## Gpsm2 (G-protein-signaling modulator 2) in Mus musculus

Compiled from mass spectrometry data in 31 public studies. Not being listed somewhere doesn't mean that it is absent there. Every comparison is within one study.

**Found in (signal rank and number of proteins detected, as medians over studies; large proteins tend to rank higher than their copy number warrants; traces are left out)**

retina	rank 2900 of 6700 (4 studies, 2000 to 4400)
brain	rank 3200 of 6800 (4 studies, 2600 to 5400)
embryo head	rank 3700 of 7400 (1 study)
CD8+ T cells	rank 3800 of 7700 (1 study)
ML-1 cells	rank 3700 of 7000 (1 study)
ovary	rank 3900 of 7900 (1 study)
pluripotent stem cells	rank 3700 of 7000 (1 study)
E0771 cells	rank 3700 of 6000 (1 study)
neural retina	rank 3900 of 6200 (2 studies, 3000 to 4800)
spermatocytes	rank 4200 of 7000 (1 study)
striatum	rank 4400 of 7200 (2 studies, 4300 to 4400)
C2C12 cells	rank 4600 of 7200 (1 study)
brown adipose tissue	rank 5000 of 7900 (1 study)
B16-F10 cells	rank 4900 of 7400 (1 study)
subcutaneous adipose tissue	rank 5300 of 8700 (1 study)
embryonic fibroblasts	rank 4900 of 7300 (4 studies, 4000 to 5900)
MIN6 cells	rank 5300 of 8300 (1 study)

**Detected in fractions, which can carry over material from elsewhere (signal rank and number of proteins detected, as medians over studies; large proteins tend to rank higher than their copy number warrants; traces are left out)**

pluripotent stem cells, chromatin	rank 1500 of 5600 (1 study)

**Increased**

immortalized mouse embryonic fibroblasts; Clpp knockout vs control, both with non-targeting siRNA: quantified only in CLPP KO (n=3)
sorted male germ cells from mouse testis; early diplotene vs late pachytene spermatocytes: 2.7× (n=3)

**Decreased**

brain of C57BL/6J mice; 4 weeks vs 1 week of age: 2.6× (n=9)
cultured Kras-driven mouse cancer cells (PMXS vector control line); 24 h starvation vs untreated: 1.4× (n=3)
mouse embryonic fibroblasts with wild-type eIF2α (S/S); 200 nM halofuginone (5 h) vs untreated, in eIF2α S/S cells: 1.3× (n=2)
mouse embryonic fibroblasts with non-phosphorylatable eIF2α (S51A, A/A); 200 nM halofuginone (5 h) vs untreated, in eIF2α A/A cells: 1.4× (n=2)
immortalized mouse embryonic fibroblasts; Lonp1 siRNA knockdown vs non-targeting siRNA, both in Clpp knockout cells: quantified only in CLPP KO (n=3)
sorted male germ cells from mouse testis; round spermatids vs late diplotene spermatocytes: 4.1× (n=3)
sorted male germ cells from mouse testis; zygotene vs leptotene spermatocytes: 1.7× (n=3)
sorted male germ cells from mouse testis; early pachytene vs zygotene spermatocytes: 1.9× (n=3)
spleen of C57BL/6J mice; 4 weeks vs 1 week of age: 3.2× (n=10)
spleen of C57BL/6J mice; 8 weeks vs 4 weeks of age: quantified only in 4 weeks (n=10)

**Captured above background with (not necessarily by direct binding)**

biotinylated proteins captured from hippocampal CA1 pyramidal neurons of mice; PSD95 intrabody-TurboID vs control TurboID, wild-type mice, 6 months: quantified only in WT 6m PSD95 (n=4)

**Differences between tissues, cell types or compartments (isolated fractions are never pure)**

Mus musculus; brain capillary fraction vs whole brain lysate: 2.5× higher (n=4)

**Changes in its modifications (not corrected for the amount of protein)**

S408 phosphorylation (Q8VDU0): mouse 3T3-L1 adipocytes differentiated in culture; dexamethasone vs untreated, both insulin-stimulated: 3× lower (n=4)